# Trypanosoma brucei Uncharacterized protein (TB927.1.5000) [Tb927.1.5000]

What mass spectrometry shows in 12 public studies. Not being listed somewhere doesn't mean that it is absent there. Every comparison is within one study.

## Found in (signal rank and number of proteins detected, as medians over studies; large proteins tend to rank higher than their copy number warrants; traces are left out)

- bloodstream-form parasites (Trypanosoma brucei brucei with Mus musculus)	rank 1200 of 5300 (1 study)
- cultured cells	rank 1500 of 3500 (7 studies, 1000 to 2000)
- bloodstream form	rank 1700 of 3900 (1 study)

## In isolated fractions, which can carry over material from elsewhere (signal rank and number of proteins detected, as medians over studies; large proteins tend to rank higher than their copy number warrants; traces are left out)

- cultured cells, glycosomes	rank 43 of 220 (1 study)
- procyclic form cells, glycosomes	rank 290 of 1100 (1 study)

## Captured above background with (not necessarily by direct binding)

- CARP3-BirA* proximity labelling vs control, in streptavidin pull-downs from Trypanosoma brucei bloodstream forms: quantified only in CARP3-BirA* (n=3)
- Y14-TurboID pull-down vs parental control, in streptavidin pull-downs from soluble fraction of Trypanosoma brucei procyclic cells: quantified only in Y14 (n=2)
- KMP11-Myc pull-down vs uninduced control pull-down, in anti-myc pull-downs from procyclic Trypanosoma brucei cells: 9.6-fold (n=3)